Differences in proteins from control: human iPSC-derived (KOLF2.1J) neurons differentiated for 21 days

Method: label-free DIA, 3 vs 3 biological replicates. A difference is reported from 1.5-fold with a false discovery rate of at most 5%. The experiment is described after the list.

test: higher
- Nucleoprotein (NP) from Influenza A virus; 1400-fold, 3/3 agree
- Non-structural protein 1 (NS) from Influenza A virus; 630-fold, 3/3 agree
- Hemagglutinin (HA) from Influenza A virus; 180-fold, 3/3 agree
- Matrix protein 1 (M) from Influenza A virus; 24-fold, 3/3 agree
- Fanconi anemia group A protein (FANCA); 3.3-fold, 2/2 agree
- Apoptosis regulator Bcl-2 (BCL2); 2.8-fold, 2/2 agree
- Glutaminase liver isoform, mitochondrial (GLS2); 2.6-fold, 3/3 agree
- Thioredoxin-interacting protein (TXNIP); 2.5-fold, 3/3 agree
- Myocyte-specific enhancer factor 2A (MEF2A/MEF2D/MEF2C); 2.4-fold, 3/3 agree
- Protein HGH1 homolog (HGH1); 2.2-fold, 3/3 agree
- NEDD4 family-interacting protein 1 (NDFIP1); 2.1-fold, 3/3 agree
- Junctional adhesion molecule B (JAM2); 2-fold, 3/3 agree
- Phytanoyl-CoA hydroxylase-interacting protein (PHYHIP); 2-fold, 3/3 agree
- Heat shock 70 kDa protein 1B (HSPA1B/HSPA1L/HSPA1A); 2-fold, 3/3 agree
- Proheparin-binding EGF-like growth factor (HBEGF); 1.9-fold, 3/3 agree
- Kinetochore-associated protein 1 (KNTC1); 1.9-fold, 3/3 agree
- Thymidine kinase, cytosolic (TK1); 1.9-fold, 3/3 agree
- Beta-1,4-galactosyltransferase 5 (B4GALT5); 1.9-fold, 3/3 agree
- Cold shock domain-containing protein C2 (CSDC2); 1.8-fold, 3/3 agree
- PDZ and LIM domain protein 5 (PDLIM5); 1.8-fold, 3/3 agree
- Non-histone chromosomal protein HMG-17 (HMGN2/HMGN4); 1.7-fold, 3/3 agree
- Microprocessor complex subunit DGCR8 (DGCR8); 1.7-fold, 3/3 agree
- Medium-chain acyl-CoA ligase ACSF2, mitochondrial (ACSF2); 1.7-fold, 3/3 agree
- Neuronal membrane glycoprotein M6-a (GPM6A); 1.7-fold, 3/3 agree
- Thymidylate synthase (TYMS); 1.7-fold, 3/3 agree
- Amino acid transporter heavy chain SLC3A2 (SLC3A2); 1.6-fold, 3/3 agree
- Disabled homolog 1 (DAB1); 1.6-fold, 3/3 agree
- Serine protease HTRA1 (HTRA1); 1.6-fold, 3/3 agree
- CD63 antigen (CD63); 1.6-fold, 3/3 agree
- Ras-related protein Rab-31 (RAB31); 1.6-fold, 3/3 agree
- Myotrophin (MTPN); 1.6-fold, 3/3 agree
- Cytochrome c oxidase subunit NDUFA4 (NDUFA4); 1.6-fold, 3/3 agree
- Ras-related protein Rab-13 (RAB13); 1.6-fold, 3/3 agree
- Bromodomain adjacent to zinc finger domain protein 1A (BAZ1A); 1.6-fold, 3/3 agree
- NOP protein chaperone 1 (NOPCHAP1); 1.6-fold, 2/2 agree
- Protein CIP2A (CIP2A); 1.6-fold, 3/3 agree
- DNA replication licensing factor MCM3 (MCM3); 1.5-fold, 3/3 agree
- Glycerophosphocholine phosphodiesterase GPCPD1 (GPCPD1); 1.5-fold, 3/3 agree
- Copine-9 (CPNE9); 1.5-fold, 3/3 agree
- Endothelin-converting enzyme 1 (ECE1); 1.5-fold, 3/3 agree
- Transcription initiation factor TFIID subunit 7 (TAF7); 1.5-fold, 3/3 agree
- Nucleoside diphosphate kinase 6 (NME6); 1.5-fold, 3/3 agree
- Pseudouridylate synthase 7 homolog (PUS7); 1.5-fold, 3/3 agree
- DNA replication licensing factor MCM7 (MCM7); 1.5-fold, 3/3 agree
- Sodium channel protein type 1 subunit alpha (SCN1A); 1.5-fold, 3/3 agree

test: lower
- Transcription factor SOX-11 (SOX11); 3.4-fold, 3/3 agree
- E3 ubiquitin-protein ligase Praja-1 (PJA1); 3-fold, 3/3 agree
- Sorting nexin-10 (SNX10); 2.9-fold, 2/2 agree
- Paraneoplastic antigen-like protein 8B (PNMA8B); 2.9-fold, 3/3 agree
- Leucine-rich repeat transmembrane neuronal protein 1 (LRRTM1); 2.7-fold, 2/2 agree
- Ribonuclease H2 subunit B (RNASEH2B); 2.6-fold, 2/2 agree
- Zinc finger Ran-binding domain-containing protein 2 (ZRANB2); 2.6-fold, 3/3 agree
- Protein phosphatase 1 regulatory subunit 17 (PPP1R17); 2.5-fold, 3/3 agree
- Chromatin target of PRMT1 protein (CHTOP); 2.5-fold, 3/3 agree
- Melanoma-associated antigen E1 (MAGEE1); 2.5-fold, 3/3 agree
- Serine/arginine repetitive matrix protein 4 (SRRM4); 2.4-fold, 3/3 agree
- Alpha-ketoglutarate-dependent dioxygenase alkB homolog 7, mitochondrial (ALKBH7); 2.4-fold, 2/2 agree
- Nanos homolog 1 (NANOS1); 2.4-fold, 3/3 agree
- CDC42 small effector protein 2 (CDC42SE2); 2.4-fold, 2/2 agree
- Kelch domain-containing protein 2 (KLHDC2); 2.3-fold, 2/2 agree
- Cytochrome c oxidase assembly factor 5 (COA5); 2.3-fold, 3/3 agree
- Zinc finger CCCH domain-containing protein 18 (ZC3H18); 2.2-fold, 3/3 agree
- Kinesin-like protein KIF1B (KIF1B); 2.2-fold, 3/3 agree
- Splicing factor ESS-2 homolog (ESS2); 2.2-fold, 3/3 agree
- UAP56-interacting factor (FYTTD1); 2.2-fold, 3/3 agree
- UPF0488 protein C8orf33 (C8orf33); 2.2-fold, 3/3 agree
- E3 ubiquitin-protein ligase Praja-2 (PJA2); 2.2-fold, 3/3 agree
- Protein PRRC2B (PRRC2B); 2.2-fold, 3/3 agree
- Stathmin-4 (STMN4); 2.1-fold, 3/3 agree
- Paraneoplastic antigen-like protein 6A (PNMA6A); 2.1-fold, 3/3 agree
- Estrogen-related receptor gamma (ESRRG); 2.1-fold, 2/2 agree
- Cytokine receptor-like factor 2 (CRLF2); 2.1-fold, 3/3 agree
- G kinase-anchoring protein 1 (GKAP1); 2.1-fold, 3/3 agree
- Prickle-like protein 2 (PRICKLE2); 2.1-fold, 3/3 agree
- Zinc finger CCHC domain-containing protein 10 (ZCCHC10); 2-fold, 2/2 agree
- Transmembrane protein 14B (TMEM14B/TMEM14DP); 2-fold, 2/2 agree
- Angiopoietin-related protein 1 (ANGPTL1/ANGPTL2); 2-fold, 3/3 agree
- Obscurin-like protein 1 (OBSL1); 2-fold, 3/3 agree
- RNA binding protein fox-1 homolog 1 (RBFOX1); 2-fold, 3/3 agree
- Putative coiled-coil-helix-coiled-coil-helix domain-containing protein CHCHD2P9, mitochondrial (CHCHD2P9/CHCHD2); 2-fold, 3/3 agree
- Neural cell adhesion molecule L1-like protein (CHL1); 2-fold, 3/3 agree
- Protein shisa-7 (SHISA7); 1.9-fold, 2/2 agree
- Stearoyl-CoA desaturase (SCD); 1.9-fold, 3/3 agree
- Y-box-binding protein 2 (YBX2); 1.9-fold, 3/3 agree
- Kinesin heavy chain isoform 5A (KIF5A); 1.9-fold, 3/3 agree
- Midkine (MDK); 1.9-fold, 3/3 agree
- Cysteine-rich PDZ-binding protein (CRIPT); 1.9-fold, 3/3 agree
- Y-box-binding protein 3 (YBX3); 1.9-fold, 3/3 agree
- Myelin transcription factor 1-like protein (MYT1L); 1.9-fold, 3/3 agree
- Protein IWS1 homolog (IWS1); 1.9-fold, 3/3 agree
- Y-box-binding protein 1 (YBX1/YBX3/YBX2); 1.9-fold, 3/3 agree
- Acyl-CoA 6-desaturase (FADS2); 1.8-fold, 3/3 agree
- Microfibrillar-associated protein 1 (MFAP1); 1.8-fold, 3/3 agree
- E3 ubiquitin-protein ligase PDZRN3 (PDZRN3); 1.8-fold, 3/3 agree
- 3-hydroxy-3-methylglutaryl-coenzyme A reductase (HMGCR); 1.8-fold, 3/3 agree
- Centrosomal protein of 290 kDa (CEP290); 1.8-fold, 3/3 agree
- Nicotinamide/nicotinic acid mononucleotide adenylyltransferase 2 (NMNAT2); 1.8-fold, 3/3 agree
- Ubiquitin-associated protein 2 (UBAP2); 1.8-fold, 3/3 agree
- Mitogen-activated protein kinase kinase kinase 12 (MAP3K12); 1.8-fold, 3/3 agree
- Transcription termination factor 3, mitochondrial (MTERF3); 1.8-fold, 3/3 agree
- Acyl-CoA (8-3)-desaturase (FADS1); 1.8-fold, 3/3 agree
- Adenomatous polyposis coli protein 2 (APC2); 1.8-fold, 3/3 agree
- Ligand-dependent corepressor (LCOR); 1.8-fold, 3/3 agree
- Probable E3 ubiquitin-protein ligase HERC3 (HERC3); 1.8-fold, 3/3 agree
- Steroid hormone receptor ERR2 (ESRRB); 1.7-fold, 3/3 agree
- U3 small nucleolar RNA-associated protein 14 homolog A (UTP14A); 1.7-fold, 3/3 agree
- Transcription factor Gibbin (AHDC1); 1.7-fold, 3/3 agree
- Xylosyl- and glucuronyltransferase LARGE1 (LARGE1); 1.7-fold, 3/3 agree
- Cytoplasmic polyadenylation element-binding protein 4 (CPEB4); 1.7-fold, 3/3 agree
- Fatty acyl-CoA reductase 2 (FAR2); 1.7-fold, 3/3 agree
- Trans-Golgi network integral membrane protein 2 (TGOLN2); 1.7-fold, 3/3 agree
- Receptor-binding cancer antigen expressed on SiSo cells (EBAG9); 1.7-fold, 3/3 agree
- Noelin-3 (OLFM3); 1.7-fold, 3/3 agree
- Endonuclease G, mitochondrial (ENDOG); 1.7-fold, 3/3 agree
- Bromodomain-containing protein 3 (BRD3); 1.7-fold, 3/3 agree
- Unconventional myosin-XVI (MYO16); 1.7-fold, 3/3 agree
- Protein FAM241B (FAM241B); 1.7-fold, 3/3 agree
- DnaJ homolog subfamily B member 12 (DNAJB12); 1.7-fold, 3/3 agree
- Receptor-type tyrosine-protein phosphatase-like N (PTPRN); 1.7-fold, 3/3 agree
- Zinc finger protein 536 (ZNF536); 1.7-fold, 3/3 agree
- Trafficking kinesin-binding protein 1 (TRAK1); 1.7-fold, 3/3 agree
- Protein FAM8A1 (FAM8A1); 1.7-fold, 3/3 agree
- Bombesin receptor-activated protein C6orf89 (C6orf89); 1.7-fold, 3/3 agree
- E3 ubiquitin-protein ligase AMFR (AMFR); 1.7-fold, 3/3 agree
- Ectonucleoside triphosphate diphosphohydrolase 6 (ENTPD6); 1.6-fold, 3/3 agree
- Bromodomain adjacent to zinc finger domain protein 2B (BAZ2B); 1.6-fold, 3/3 agree
- Probable ribosome biogenesis protein RLP24 (RSL24D1); 1.6-fold, 2/2 agree
- Transmembrane protein 131 (TMEM131); 1.6-fold, 2/2 agree
- Arginase-2, mitochondrial (ARG2); 1.6-fold, 3/3 agree
- Dachshund homolog 1 (DACH1); 1.6-fold, 3/3 agree
- N-terminal EF-hand calcium-binding protein 1 (NECAB1); 1.6-fold, 3/3 agree
- Polymerase delta-interacting protein 3 (POLDIP3); 1.6-fold, 3/3 agree
- Lysine-specific demethylase 5C (KDM5C); 1.6-fold, 3/3 agree
- Mitogen-activated protein kinase 4 (MAPK4); 1.6-fold, 3/3 agree
- Transcobalamin-2 (TCN2); 1.6-fold, 3/3 agree
- Necdin (NDN); 1.6-fold, 3/3 agree
- LIM and calponin homology domains-containing protein 1 (LIMCH1); 1.6-fold, 3/3 agree
- Pericentriolar material 1 protein (PCM1); 1.6-fold, 3/3 agree
- POU domain, class 4, transcription factor 1 (POU4F1); 1.6-fold, 3/3 agree
- Rho GTPase-activating protein 33 (ARHGAP33); 1.6-fold, 3/3 agree
- Aspartate beta-hydroxylase domain-containing protein 1 (ASPHD1); 1.6-fold, 3/3 agree
- Kelch-like protein 9 (KLHL9/KLHL13); 1.6-fold, 3/3 agree
- Large ribosomal subunit protein eL29 (RPL29); 1.6-fold, 3/3 agree
- Protein PAXX (PAXX); 1.6-fold, 3/3 agree
- Neuronal vesicle trafficking-associated protein 2 (NSG2); 1.6-fold, 3/3 agree
- LON peptidase N-terminal domain and RING finger protein 2 (LONRF2); 1.6-fold, 3/3 agree
- Nucleolar protein 4-like (NOL4L); 1.6-fold, 3/3 agree
- Roquin-2 (RC3H2); 1.6-fold, 3/3 agree
- Lysine-specific demethylase 4B (KDM4B); 1.6-fold, 3/3 agree
- Neuroendocrine convertase 2 (PCSK2); 1.6-fold, 3/3 agree
- RNA polymerase-associated protein LEO1 (LEO1); 1.6-fold, 3/3 agree
- Collagen alpha-1(VI) chain (COL6A1); 1.6-fold, 3/3 agree
- Coiled-coil domain-containing protein 186 (CCDC186); 1.6-fold, 3/3 agree
- Glycosyltransferase 8 domain-containing protein 1 (GLT8D1); 1.6-fold, 3/3 agree
- SUN domain-containing protein 2 (SUN2); 1.6-fold, 3/3 agree
- TRPM8 channel-associated factor 1 (TCAF1); 1.5-fold, 3/3 agree
- Kinesin-like protein KIF3C (KIF3C); 1.5-fold, 3/3 agree
- Chondroitin sulfate synthase 2 (CHPF); 1.5-fold, 3/3 agree
- MAP7 domain-containing protein 2 (MAP7D2); 1.5-fold, 3/3 agree
- Calsyntenin-3 (CLSTN3); 1.5-fold, 3/3 agree
- ATP synthase peripheral stalk subunit F6, mitochondrial (ATP5PF); 1.5-fold, 3/3 agree
- Zinc finger protein castor homolog 1 (CASZ1); 1.5-fold, 3/3 agree
- G-protein coupled receptor-associated sorting protein 2 (GPRASP2); 1.5-fold, 3/3 agree
- TBC1 domain family member 9 (TBC1D9); 1.5-fold, 3/3 agree
- Glutamate receptor 1 (GRIA1); 1.5-fold, 3/3 agree
- Histone chaperone ASF1A (ASF1A); 1.5-fold, 3/3 agree
- Transcription elongation factor A protein-like 2 (TCEAL2); 1.5-fold, 3/3 agree
- Protein CDV3 homolog (CDV3); 1.5-fold, 3/3 agree
- Protein YIPF3 (YIPF3); 1.5-fold, 3/3 agree
- Metalloproteinase inhibitor 2 (TIMP2); 1.5-fold, 3/3 agree
- Neuroligin-1 (NLGN1); 1.5-fold, 3/3 agree
- SNW domain-containing protein 1 (SNW1); 1.5-fold, 3/3 agree
- Microtubule-associated tyrosine carboxypeptidase 1 (MATCAP1); 1.5-fold, 3/3 agree
- Dynein axonemal assembly factor 9 (DNAAF9); 1.5-fold, 3/3 agree
- tRNA (34-2'-O)-methyltransferase regulator WDR6 (WDR6); 1.5-fold, 3/3 agree
- Melanoma-associated antigen D4 (MAGED4); 1.5-fold, 3/3 agree
- Microtubule cross-linking factor 2 (MTCL2); 1.5-fold, 3/3 agree
- Neuronal cell adhesion molecule (NRCAM); 1.5-fold, 3/3 agree
- Calsyntenin-1 (CLSTN1); 1.5-fold, 3/3 agree

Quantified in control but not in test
- Short coiled-coil protein (SCOC); 3/3 replicates
- Golgi apparatus membrane protein TVP23 homolog C (TVP23C/TVP23B); 3/3 replicates
- Arginine and glutamate-rich protein 1 (ARGLU1); 3/3 replicates
- Calpain-15 (CAPN15); 3/3 replicates
- Transmembrane protein 223 (TMEM223); 3/3 replicates
- Paraneoplastic antigen-like protein 8C (PNMA8C); 3/3 replicates
- B-cell CLL/lymphoma 7 protein family member C (BCL7C); 3/3 replicates
- Neurexophilin-2 (NXPH2/NXPH1); 3/3 replicates
- A-kinase anchor protein 6 (AKAP6); 3/3 replicates
- Pre-mRNA-splicing factor SYF2 (SYF2); 3/3 replicates
- Histone deacetylase 11 (HDAC11); 3/3 replicates
- Transmembrane protein 130 (TMEM130); 3/3 replicates
- CUGBP Elav-like family member 6 (CELF6); 3/3 replicates
- Zinc finger protein 845 (ZNF845/ZNF729/ZNF91/…); 3/3 replicates
- Leucine-rich repeat and immunoglobulin-like domain-containing nogo receptor-interacting protein 2 (LINGO2); 3/3 replicates
- AP-4 complex accessory subunit RUSC1 (RUSC1); 3/3 replicates
- DnaJ homolog subfamily B member 14 (DNAJB14); 3/3 replicates
- Dachshund homolog 2 (DACH2); 3/3 replicates
- Carbohydrate sulfotransferase 15 (CHST15); 3/3 replicates
- Protein FAM13B (FAM13B); 3/3 replicates
- Folliculin-interacting protein 1 (FNIP1/FNIP2); 3/3 replicates
- Neurotensin/neuromedin N (NTS); 3/3 replicates
- Serine/threonine-protein kinase SIK2 (SIK2); 3/3 replicates

The two groups: H1N1 (MOI 5, 48 h) vs mock infection. Human neurons made from KOLF2.1J iPSCs by doxycycline-induced NGN2 expression and matured for 21 days were exposed for two hours to influenza A/PR/8/34 (H1N1) at five viruses per cell, or to diluent. Both sets of cells were harvested two days later. Influenza is not classically neurotropic in humans, but this strain can replicate in many cultured cell types when trypsin is supplied.

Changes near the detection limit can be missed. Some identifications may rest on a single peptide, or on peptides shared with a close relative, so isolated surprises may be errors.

Besides large rises in influenza nucleoprotein, NS1, hemagglutinin and matrix protein, the host response includes higher stress and survival proteins such as HSP70, BCL2 and TXNIP. Several regulators of neuronal identity and neuron-specific splicing are lower, including SOX11, MYT1L, SRRM4 and CELF6, as is the neuronal stathmin STMN4. At this high dose, some of the decrease in neuronal proteins could reflect loss or de-differentiation of infected neurons rather than regulation within surviving cells.